Myo6 (Unconventional myosin-VI), Rattus norvegicus [D4A5I9]

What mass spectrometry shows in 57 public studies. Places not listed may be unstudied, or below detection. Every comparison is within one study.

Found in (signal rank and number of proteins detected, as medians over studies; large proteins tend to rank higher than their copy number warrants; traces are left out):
neurointermediate lobe of pituitary [#310 of 7400 (2 studies, 290 to 320)]
oligodendrocyte precursor cells [#320 of 3400 (1 study)]
glomerulus [#470 of 6200 (1 study)]
kidney tubules [#540 of 5900 (1 study)]
urine [#320 of 1900 (1 study)]
kidney [#750 of 6200 (4 studies, 490 to 1000)]
heart primordium [#870 of 7200 (1 study)]
prostate [#670 of 3900 (1 study)]
primitive heart tube [#960 of 7100 (1 study)]
cerebellum molecular layer [#890 of 5100 (1 study)]
trigeminal ganglion [#890 of 4800 (1 study)]
cerebellar white matter [#920 of 4900 (1 study)]
medial amygdala [#910 of 4500 (1 study)]
NR8383 cells [#1000 of 6000 (1 study)]
Sertoli cells [#920 of 4400 (1 study)]
spermatocytes [#950 of 4300 (1 study)]
hippocampus [#1000 of 4400 (9 studies, middle half 520 to 1200)]
bronchoalveolar lavage fluid [#570 of 1100 (1 study)]
cochlea [#790 of 2000 (1 study)]
nucleus accumbens [#1400 of 5900 (2 studies, 1200 to 1500)]
spermatids [#1200 of 4200 (1 study)]
INS-1 cells [#1300 of 5000 (1 study)]
lung [#1600 of 7600 (2 studies, 1400 to 1800)]
colon [#820 of 1800 (1 study)]
neocortex [#1100 of 3300 (1 study)]
cardiomyocytes [#1500 of 5500 (1 study)]
medial prefrontal cortex [#1300 of 4500 (1 study)]
frontal cortex [#1700 of 5800 (2 studies, 270 to 3200)]
ependymal cells [#760 of 1100 (1 study)]
spinal cord [#1900 of 6700 (2 studies, 1700 to 2100)]
cortical neurons [#1700 of 4700 (1 study)]
cerebral cortex [#1500 of 3900 (1 study)]
brain [#1600 of 3900 (3 studies, 1500 to 1900)]
testis [#1800 of 4400 (2 studies, 1600 to 2100)]
astrocytes [#1800 of 3700 (1 study)]
R28 cells [#2000 of 4200 (1 study)]
liver [#2100 of 3700 (5 studies, 1100 to 2800)]
heart [#3100 of 6400 (3 studies, 1300 to 3100)]
heart left ventricle [#2200 of 3300 (1 study)]
bone marrow mesenchymal stromal cells [#3500 of 7300 (1 study)]
submandibular gland [#2800 of 4700 (1 study)]
cultured neuronal cells [#3700 of 6300 (1 study)]
INS-1E cells [#5200 of 10000 (1 study)]

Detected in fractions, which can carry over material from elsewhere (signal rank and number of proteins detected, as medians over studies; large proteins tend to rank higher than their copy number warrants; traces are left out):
frontal cortex, synaptosomes [#300 of 6700 (1 study)]
forebrain, postsynaptic density lattice [#82 of 360 (1 study)]
hippocampus, synaptoneurosomes [#570 of 3800 (1 study)]
L6 myoblasts, membranes [#1500 of 6200 (1 study)]
INS-1E cells, cytoplasm [#1600 of 6800 (1 study)]

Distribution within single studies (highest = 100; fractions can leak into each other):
kidney 100, lung 36, testis 32
fractions of INS-1E cells: cytoplasm 100, nucleus 15, whole 14, membranes 4

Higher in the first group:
Tbx18 transduction vs GFP transduction, in neonatal rat ventricular myocytes in culture: 2.4-fold (n=5)

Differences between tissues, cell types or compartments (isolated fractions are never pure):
cytoplasm vs total lysate, in Rattus norvegicus INS-1E cells: 5.2-fold higher (n=3)
membrane fraction vs total lysate, in Rattus norvegicus INS-1E cells: 4.4-fold lower (n=3)
kidney vs liver, in Rattus norvegicus: 6-fold higher (n=3)
lung vs kidney, in Rattus norvegicus: 3-fold lower (n=4)
testis vs kidney, in Rattus norvegicus: 3-fold lower (n=4)